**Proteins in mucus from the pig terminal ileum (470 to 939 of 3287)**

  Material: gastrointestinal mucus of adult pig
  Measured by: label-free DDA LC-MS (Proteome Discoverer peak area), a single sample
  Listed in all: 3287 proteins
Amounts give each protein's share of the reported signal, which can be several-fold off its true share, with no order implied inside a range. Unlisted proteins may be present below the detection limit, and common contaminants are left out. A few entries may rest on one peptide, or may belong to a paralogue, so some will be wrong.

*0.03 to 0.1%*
gene_name,description
ATP2A3,Sarcoplasmic/endoplasmic reticulum calcium ATPase 3
CALM3,Uncharacterized protein
CTNNA1,Catenin alpha 1
GNB1,G protein subunit beta 1
HYOU1,Hypoxia up-regulated 1
MAPRE1,Microtubule associated protein RP/EB family member 1
NDUFB6,NADH dehydrogenase [ubiquinone] 1 beta subcomplex subunit 6
NDUFS1,NADH:ubiquinone oxidoreductase core subunit S1
PPA1,Pyrophosphatase (inorganic) 1
PPP1CC,Serine/threonine-protein phosphatase
RAP1B,"RAP1B, member of RAS oncogene family"
RPL23,Large ribosomal subunit protein uL14
SERPINB9,Uncharacterized protein
SUMO2,Small ubiquitin-related modifier 2
TLN1,Talin 1
TM9SF3,Transmembrane 9 superfamily member

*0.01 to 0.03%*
gene,protein
A0A075B7I5,Ig-like domain-containing protein
A0A075B7J0,Ig-like domain-containing protein
A0A287A2E2,Methyltransf_11 domain-containing protein
A0A287AP28,Ig-like domain-containing protein
A0A287BAB3,Ig-like domain-containing protein
A0A5G2QLM3,Uncharacterized protein
A0A5G2REG7,Protein S100
A1BG,Alpha-1B-glycoprotein
ABCG2,Broad substrate-specificity ATP-binding cassette transporter ABCG2
ACAA2,"3-ketoacyl-CoA thiolase, mitochondrial"
ACAT1,Acetyl-CoA acetyltransferase 1
ACIN1,Apoptotic chromatin condensation inducer 1
ACLY,ATP-citrate synthase
ACO1,Aconitase 1
ACSS2,"Acetyl-coenzyme A synthetase, cytoplasmic isoform 1"
ACTN2,Uncharacterized protein
ACTR3,Actin related protein 3
ADH5,Uncharacterized protein
ADK,Adenosine kinase
AHCY,Adenosylhomocysteinase
AIFM1,Apoptosis inducing factor mitochondria associated 1
AIMP1,Aminoacyl tRNA synthetase complex interacting multifunctional protein 1
AK2,"Adenylate kinase 2, mitochondrial"
AK3,Adenylate kinase 3
AKR1E2,"1,5-anhydro-D-fructose reductase"
ALDH18A1,Delta-1-pyrroline-5-carboxylate synthase
ALDH1B1,Aldehyde dehydrogenase 1 family member B1
ALDH5A1,Uncharacterized protein
AMT,Aminomethyltransferase
ANP32B,Uncharacterized protein
ANXA5,Annexin
ANXA6,Annexin
AP1B1,AP complex subunit beta
AP1G1,AP-1 complex subunit gamma-1
AP1M1,AP-1 complex subunit mu-1
AP2B1,AP-2 complex subunit beta isoform b
APMAP,Adipocyte plasma membrane associated protein
ARF6,ADP-ribosylation factor 6
ARFIP1,ADP ribosylation factor interacting protein 1
ARHGAP1,Rho GTPase activating protein 1
ARMC10,Uncharacterized protein
ARPC1B,Actin-related protein 2/3 complex subunit
ARPC2,Arp2/3 complex 34 kDa subunit
ARPC5,Actin-related protein 2/3 complex subunit 5
ASC,Apoptosis-associated speck-like protein containing a CARD
ATL3,Atlastin GTPase 3
ATP2A1,Calcium-transporting ATPase
ATP2A2,Sarcoplasmic/endoplasmic reticulum calcium ATPase 2
ATP5F1E,Uncharacterized protein
ATP6V1B2,Vacuolar proton pump subunit B
BDH1,3-hydroxybutyrate dehydrogenase 1
BDH2,3-hydroxybutyrate dehydrogenase 2
BLVRB,Biliverdin reductase B
BRD3,Bromodomain containing 3
BRD4,Bromodomain containing 4
BRDT,Bromodomain testis associated
BTF3,Transcription factor BTF3
C15orf48,Chromosome 15 open reading frame 48
C4A,Uncharacterized protein
C9,MACPF domain-containing protein
CA1,Carbonic anhydrase 1
CAB39,Calcium-binding protein 39
CAND1,Cullin associated and neddylation dissociated 1
CAPZA1,Uncharacterized protein
CAPZA2,F-actin-capping protein subunit alpha-2
CASC4,Cancer susceptibility 4
CASP1,Caspase-1
CASP6,Caspase 6
CAT,Catalase
CCT2,Chaperonin containing TCP1 subunit 2
CCT6A,Uncharacterized protein
CCT7,T-complex protein 1 subunit eta
CCT8,Chaperonin containing TCP1 subunit 8
CD2AP,CD2-associated protein
CD9,Tetraspanin
CDHR2,Cadherin related family member 2
CDHR5,Cadherin related family member 5
CDV3,CDV3 homolog
CFD,Complement factor D
CFH,Uncharacterized protein
CHGA,Chromogranin-A
CHID1,Chitinase domain containing 1
CHTOP,Chromatin target of PRMT1
CKAP1,Cytoskeleton-associated protein 1
CKAP4,Uncharacterized protein
CLCA4,Chloride channel accessory 4
CLINT1,Clathrin interactor 1
CNPY2,Saposin B-type domain-containing protein
COPG1,Coatomer protein complex subunit gamma 1
COQ9,Coenzyme Q9
CORO1B,Coronin
CORO2A,Coronin
COX4I1,"Cytochrome c oxidase subunit 4 isoform 1, mitochondrial"
COX5A,Cytochrome c oxidase subunit 5A
COX5B,"Cytochrome c oxidase subunit 5B, mitochondrial"
COX7A2L,Cytochrome c oxidase subunit 7A2 like
CPNE8,Copine-8
CRKL,"CRK like proto-oncogene, adaptor protein"
CRYL1,Lambda-crystallin homolog
CRYZ,Quinone oxidoreductase
CSNK2A1,Uncharacterized protein
CSRP1,Cysteine and glycine rich protein 1
CTNNB1,Catenin beta 1
CTSD,Cathepsin D
DAZAP1,DAZ associated protein 1
DBNL,Drebrin like
DCPS,m7GpppX diphosphatase
DDAH1,Dimethylarginine dimethylaminohydrolase 1
DDX17,DEAD-box helicase 17
DDX21,DEAD (Asp-Glu-Ala-Asp) box helicase 21
DDX39A,DExD-box helicase 39A
DDX60,DExD/H-box helicase 60
DHFR,Dihydrofolate reductase
DHX15,Pre-mRNA-splicing factor ATP-dependent RNA helicase DHX15
DIABLO,Uncharacterized protein
DNAJA2,DnaJ heat shock protein family (Hsp40) member A2
DNAJB1,J domain-containing protein
DPP3,Dipeptidyl peptidase 3
DPYSL2,Dihydropyrimidinase like 2
DSG2,Desmoglein 2
DYNC1I2,WD_REPEATS_REGION domain-containing protein
EDF1,Endothelial differentiation related factor 1
EEF1B,Elongation factor 1-beta
EEF1E1,Uncharacterized protein
EFHD2,Uncharacterized protein
EHD1,EH domain containing 1
EHHADH,Enoyl-CoA hydratase and 3-hydroxyacyl CoA dehydrogenase
EIF2S1,Eukaryotic translation initiation factor 2 subunit 1
EIF2S2,Eukaryotic translation initiation factor 2 subunit beta
EIF3M,Eukaryotic translation initiation factor 3 subunit M
EIF4B,Eukaryotic translation initiation factor 4B
EIF4G1,Eukaryotic translation initiation factor 4 gamma 1
EIF5,Uncharacterized protein
EIF5A,Uncharacterized protein
ELOVL1,ELOVL fatty acid elongase 1
EPB41L3,Erythrocyte membrane protein band 4.1 like 3
EPHX1,Epoxide hydrolase
EPS8L2,EPS8 like 2
ERGIC1,Endoplasmic reticulum-golgi intermediate compartment 1
ERLIN2,ER lipid raft associated 2
ESD,S-formylglutathione hydrolase
ETFB,Electron transfer flavoprotein subunit beta
EVL,Enah/Vasp-like
FAAH,Fatty-acid amide hydrolase 1
FAM120A,Family with sequence similarity 120A
FAM3C,Family with sequence similarity 3 member C
FCN2,Ficolin-2
FDPS,Farnesyl diphosphate synthase
FH,"Fumarate hydratase, mitochondrial"
FKBP1A,Uncharacterized protein
FKBP4,Uncharacterized protein
FKBP8,Peptidylprolyl isomerase
FMC1-LUC7L2,FMC1-LUC7L2 readthrough
FN1,Fibronectin 1
FSCN1,Fascin
FTH1,Ferritin
FTL,Ferritin light chain
FUBP1,Far upstream element binding protein 1
FUNDC1,FUN14 domain containing 1
G3BP1,G3BP stress granule assembly factor 1
G3BP2,G3BP stress granule assembly factor 2
GALE,UDP-glucose 4-epimerase
GALK1,Galactokinase
GALK2,Galactokinase 2
GALNT4,Uncharacterized protein
GALNT7,Polypeptide N-acetylgalactosaminyltransferase
GATD3A,Glutamine amidotransferase class 1 domain containing 3
GBP1,GB1/RHD3-type G domain-containing protein
GGT1,Glutathione hydrolase 1 proenzyme
GLRX3,Glutaredoxin 3
GMFB,Glia maturation factor
GMFG,Glia maturation factor
GNB4,G protein subunit beta 4
GPD1L,Glycerol-3-phosphate dehydrogenase
GPD2,Glycerol-3-phosphate dehydrogenase 2
GRB2,Growth factor receptor bound protein 2
GSDMC,Gasdermin C
GSR,Glutathione-disulfide reductase
GSTM3,Glutathione S-transferase
GZMA,Granzyme A
GZMH,Peptidase S1 domain-containing protein
H2AFY,H2A histone family member Y
HACD3,Very-long-chain (3R)-3-hydroxyacyl-CoA dehydratase
HCLS1,Hematopoietic cell-specific Lyn substrate 1
HDAC1,Histone deacetylase 1
HDAC2,Histone deacetylase 2
HINT1,Histidine triad nucleotide binding protein 1
HIST2H2AB,Histone H2A
HK1,Uncharacterized protein
HKDC1,Hexokinase domain containing 1
HMGN1,Uncharacterized protein
HNRNPC,Heterogeneous nuclear ribonucleoproteins C1/C2 isoform X1
HNRNPD,Heterogeneous nuclear ribonucleoprotein D
HNRNPDL,Heterogeneous nuclear ribonucleoprotein D like
HNRNPH2,Heterogeneous nuclear ribonucleoprotein H2
HNRNPH3,Heterogeneous nuclear ribonucleoprotein H3
HP1BP3,Heterochromatin protein 1 binding protein 3
HSD17B4,Hydroxysteroid 17-beta dehydrogenase 4
HSPA4,Heat shock protein family A (Hsp70) member 4
I3LHS5,V-SNARE coiled-coil homology domain-containing protein
IDH3A,Isocitrate dehydrogenase
IDH3B,Isocitrate dehydrogenase
IDI1,Isopentenyl-diphosphate delta isomerase 1
IMPA1,Inositol monophosphatase 1
IQGAP2,IQ motif containing GTPase activating protein 2
IRF2BP2,Interferon regulatory factor 2 binding protein 2
ITGA6,Integrin subunit alpha 6
ITGB1,Integrin beta-1
KARS,Lysine--tRNA ligase
KHDRBS1,"KH RNA binding domain containing, signal transduction associated 1"
KHSRP,KH-type splicing regulatory protein
KLC4,Kinesin light chain 4
KRTCAP2,Uncharacterized protein
KTN1,Kinectin 1
LAMP1,Uncharacterized protein
LHPP,Phospholysine phosphohistidine inorganic pyrophosphate phosphatase
LLGL2,LLGL scribble cell polarity complex component 2
LMF2,Lipase maturation factor
LMO7,LIM domain 7
LOC100155579,Butyrophilin-like protein 1
LOC100512544,B30.2/SPRY domain-containing protein
LOC100523310,GB1/RHD3-type G domain-containing protein
LOC100624891,UDP-glucuronosyltransferase
LOC100736850,B30.2/SPRY domain-containing protein
LOC102158214,Butyrophilin subfamily 1 member A1 isoform X1
LOC102167522,Uncharacterized protein
LOC106508184,B30.2/SPRY domain-containing protein
LOC110255845,Uncharacterized protein
LOC110260088,Eukaryotic translation initiation factor 3 subunit C
LONP1,Uncharacterized protein
LRRC59,Leucine rich repeat containing 59
LSM2,U6 snRNA-associated Sm-like protein LSm2
LSS,Terpene cyclase/mutase family member
LUC7L,LUC7 like
LUC7L3,LUC7 like 3 pre-mRNA splicing factor
MAN1A1,"Mannosyl-oligosaccharide 1,2-alpha-mannosidase IA"
MAPK1,Mitogen-activated protein kinase
MCM6,DNA helicase
MISP,Mitotic spindle positioning
MPP1,55 kDa erythrocyte membrane protein isoform 1
MRPS12,"28S ribosomal protein S12, mitochondrial"
MT-CO1,Cytochrome c oxidase subunit 1
MT-ND4,NADH-ubiquinone oxidoreductase chain 4
MTARC2,Mitochondrial amidoxime reducing component 2
MTHFD1,"Methylenetetrahydrofolate dehydrogenase, cyclohydrolase and formyltetrahydrofolate synthetase 1"
MTTP,Microsomal triglyceride transfer protein large subunit
MYH10,Myosin motor domain-containing protein
MYL12A,Myosin light chain 12A
MYL9,Myosin regulatory light polypeptide 9
MYO1D,Myosin ID
NAALADL1,N-acetylated alpha-linked acidic dipeptidase like 1
NAP1L1,Nucleosome assembly protein 1 like 1
NAP1L4,Nucleosome assembly protein 1-like 4
NARS,Asparaginyl-tRNA synthetase
NDUFA10,"NADH dehydrogenase [ubiquinone] 1 alpha subcomplex subunit 10, mitochondrial"
NDUFA12,NADH dehydrogenase [ubiquinone] 1 alpha subcomplex subunit 12
NDUFA13,Uncharacterized protein
NDUFA2,NADH dehydrogenase [ubiquinone] 1 alpha subcomplex subunit 2
NDUFA9,NADH:ubiquinone oxidoreductase subunit A9
NDUFB10,NADH:ubiquinone oxidoreductase subunit B10
NDUFB11,NADH:ubiquinone oxidoreductase subunit B11
NDUFB4,NADH:ubiquinone oxidoreductase subunit B4
NDUFS8,NADH:ubiquinone oxidoreductase core subunit S8
NDUFV2,Uncharacterized protein
NME1,Nucleoside diphosphate kinase
NME3,Nucleoside diphosphate kinase
NOP56,NOP56 ribonucleoprotein
NOP58,NOP58 ribonucleoprotein
NPEPPS,Aminopeptidase puromycin sensitive
NSF,"N-ethylmaleimide sensitive factor, vesicle fusing ATPase"
NT5C,"5', 3'-nucleotidase, cytosolic"
NUMA1,Nuclear mitotic apparatus protein 1
OGDHL,Oxoglutarate dehydrogenase like
PA2G4,Proliferation-associated 2G4
PAK1,P21 (RAC1) activated kinase 1
PAK2,Non-specific serine/threonine protein kinase
PCBP2,Poly(rC) binding protein 2
PCCB,"Propionyl-CoA carboxylase beta chain, mitochondrial"
PCNA,Proliferating cell nuclear antigen
PDLIM1,Uncharacterized protein
PDLIM5,PDZ and LIM domain 5
PDXK,Pyridoxal kinase
PDZK1,PDZ domain containing 1
PGD,"6-phosphogluconate dehydrogenase, decarboxylating"
PGM3,Phosphoacetylglucosamine mutase
PICALM,Phosphatidylinositol binding clathrin assembly protein
PKIB,cAMP-dependent protein kinase inhibitor
PLCB3,"1-phosphatidylinositol 4,5-bisphosphate phosphodiesterase"
PLEC,Plectin
PLP2,MARVEL domain-containing protein
PMPCB,"Peptidase, mitochondrial processing beta subunit"
PNLIPRP2,Triacylglycerol lipase
PNP,Purine nucleoside phosphorylase
POF1B,POF1B actin binding protein
POLR2E,RNA polymerase II subunit E
POR,NADPH--cytochrome P450 reductase
POSTN,Periostin
PPA2,Pyrophosphatase (inorganic) 2
PPP1CB,Serine/threonine-protein phosphatase PP1-beta catalytic subunit
PPP1R1B,Protein phosphatase 1 regulatory subunit 1B
PPP2CA,Serine/threonine-protein phosphatase 2A catalytic subunit alpha isoform
PPP2R1B,Serine/threonine-protein phosphatase 2A 65 kDa regulatory subunit A beta isoform
PREP,Prolyl endopeptidase
PRKACB,cAMP-dependent protein kinase catalytic subunit beta
PRKAR2A,cAMP-dependent protein kinase type II-alpha regulatory subunit
PRMT1,Protein arginine methyltransferase 1
PRPF8,Pre-mRNA processing factor 8
PSMA2,Proteasome subunit alpha type
PSMA4,Proteasome subunit alpha 4
PSMA5,Proteasome subunit alpha type
PSMA6,Uncharacterized protein
PSMA7,Proteasome subunit alpha type
PSMB1,Proteasome subunit beta
PSMB10,Proteasome subunit beta
PSMB4,Proteasome subunit beta
PSMC1,26S protease regulatory subunit 4
PSMC2,AAA domain-containing protein
PSMC3,"Proteasome 26S subunit, ATPase 3"
PSMC6,"Proteasome 26S subunit, ATPase 6"
PSMD10,"Proteasome 26S subunit, non-ATPase 10"
PSMD11,"Proteasome 26S subunit, non-ATPase 11"
PSMD12,26S proteasome non-ATPase regulatory subunit 12
PSMD3,"Proteasome 26S subunit, non-ATPase 3"
PSMD6,"Proteasome 26S subunit, non-ATPase 6"
PSME1,Proteasome activator complex subunit 1
PSPC1,Paraspeckle component 1
PTBP3,Polypyrimidine tract binding protein 3
PTMA,Prothymosin alpha
PTPN6,Protein tyrosine phosphatase non-receptor type 6
PURA,Purine rich element binding protein A
PYGB,Glycogen phosphorylase B
PYGL,Uncharacterized protein
QDPR,Dihydropteridine reductase
RAB11B,Uncharacterized protein
RAB2A,"RAB2A, member RAS oncogene family"
RAB5C,Uncharacterized protein
RAD23A,"RAD23 homolog A, nucleotide excision repair protein"
RALY,RALY heterogeneous nuclear ribonucleoprotein
RAP1A,"RAP1A, member of RAS oncogene family"
RARS,Uncharacterized protein
RBBP4,Histone-binding protein RBBP4
RBM39,RNA binding motif protein 39
RBM47,RNA binding motif protein 47
RCN1,Reticulocalbin-1
REG4,Uncharacterized protein
RHOA,Ras homolog family member A
RNPEP,Aminopeptidase B isoform a
RPL10,Large ribosomal subunit protein uL16
RPL10A,Ribosomal protein
RPL12,Uncharacterized protein
RPL18A,60S ribosomal protein L18a
RPL22,60S ribosomal protein L22
RPLP2,60S acidic ribosomal protein P2
RPS10,Uncharacterized protein
RPS13,40S ribosomal protein S13
RPS15A,Ribosomal protein S15a
RPS20,40S ribosomal protein S20
RPS23,40S ribosomal protein S23
RPS27,40S ribosomal protein S27
RPS27L,40S ribosomal protein S27
RPS6,40S ribosomal protein S6
RSL1D1,Ribosomal L1 domain containing 1
RTCB,tRNA-splicing ligase RtcB homolog
RUVBL1,RuvB-like helicase
S100A9,Uncharacterized protein
SAFB,Scaffold attachment factor B
SAP18,Histone deacetylase complex subunit SAP18
SARS,"Serine--tRNA ligase, cytoplasmic isoform a"
SCAMP2,Secretory carrier-associated membrane protein
SCP2,Uncharacterized protein
SEC22B,"SEC22 homolog B, vesicle trafficking protein (gene/pseudogene)"
SEC23A,Protein transport protein SEC23
SEC23B,Protein transport protein SEC23
SEC61B,Protein transport protein Sec61 subunit beta
SEPTIN7,Septin 7
SEPTIN9,Septin 9
SERPINC1,Uncharacterized protein
SF3A1,Splicing factor 3a subunit 1
SF3B1,Splicing factor 3b subunit 1
SF3B3,Splicing factor 3B subunit 3
SFXN5,Sideroflexin 5
SH3BGRL3,SH3 domain binding glutamate rich protein like 3
SHMT1,Serine hydroxymethyltransferase 1
SLC12A2,Solute carrier family 12 member 2
SLC25A1,Solute carrier family 25 member 1
SMC3,Structural maintenance of chromosomes protein
SMIM24,Uncharacterized protein
SNRNP200,Small nuclear ribonucleoprotein U5 subunit 200
SNRNP70,Small nuclear ribonucleoprotein U1 subunit 70
SNRPA,U1 small nuclear ribonucleoprotein A
SNRPD1,Small nuclear ribonucleoprotein Sm D1
SP3,Sp3 transcription factor
SPO11,SPO11 initiator of meiotic double stranded breaks
SPTB,"Spectrin beta, erythrocytic"
SPTBN2,"Spectrin beta chain, non-erythrocytic 2 isoform X2"
SPTLC1,Serine palmitoyltransferase long chain base subunit 1
SRPRA,SRP receptor subunit alpha
SRRM1,Serine and arginine repetitive matrix 1
SRSF2,Serine/arginine-rich splicing factor 2
SSR1,Uncharacterized protein
SSR4,Signal sequence receptor subunit 4
ST13,ST13 Hsp70 interacting protein
ST3GAL1,"CMP-N-acetylneuraminate-beta-galactosamide-alpha-2,3-sialyltransferase 1"
STAT3,Signal transducer and activator of transcription
STOML2,Stomatin like 2
SUCLG1,Succinate--CoA ligase
SUOX,Sulfite oxidase
SYNCRIP,Synaptotagmin binding cytoplasmic RNA interacting protein
TALDO1,Transaldolase
TARDBP,TAR DNA binding protein
TAX1BP3,Tax1-binding protein 3
TBL1XR1,F-box-like/WD repeat-containing protein TBL1XR1 isoform 1
TCN1,Transcobalamin-1
TES,Testin
THRAP3,Thyroid hormone receptor associated protein 3
TKFC,Triokinase/FMN cyclase
TLN2,Talin 2
TMA7,Translation machinery associated 7 homolog
TMED10,Transmembrane emp24 domain-containing protein 10
TMED2,GOLD domain-containing protein
TMED3,Transmembrane p24 trafficking protein 3
TMOD3,Uncharacterized protein
TOP1,DNA topoisomerase I
TPM1,Tropomyosin alpha-1 chain
TPM3,Tropomyosin alpha-3 chain
TPM4,Tropomyosin alpha-4 chain
TPT1,Translationally-controlled tumor protein
TRA2B,Transformer 2 beta homolog
TRADD,TNFRSF1A associated via death domain
TRIM31,Uncharacterized protein
TST,Sulfurtransferase
TSTA3,Tissue specific transplantation antigen P35B
TTC38,Tetratricopeptide repeat domain 38
TTR,Transthyretin
TWF1,Twinfilin actin binding protein 1
UBE2L3,Ubiquitin-conjugating enzyme E2L 3
UBQLN1,Ubiquilin 1
UBQLN2,Ubiquilin 2
UCHL3,Ubiquitin carboxyl-terminal hydrolase
UGDH,UDP-glucose 6-dehydrogenase
UPP1,Uridine phosphorylase 1
USO1,USO1 vesicle transport factor
USP5,Ubiquitin specific peptidase 5
VAPA,VAMP associated protein A
VAPB,Vesicle-associated membrane protein-associated protein B
VARS,GST C-terminal domain-containing protein
VCL,Vinculin
VDAC1,Non-selective voltage-gated ion channel VDAC1
VDAC2,Non-selective voltage-gated ion channel VDAC2
VPS29,VPS29 retromer complex component
VPS35,Vacuolar protein sorting-associated protein 35
WARS,"Tryptophan--tRNA ligase, cytoplasmic"
XPNPEP1,"X-prolyl aminopeptidase (Aminopeptidase P) 1, soluble"
ZBTB22,Zinc finger and BTB domain containing 22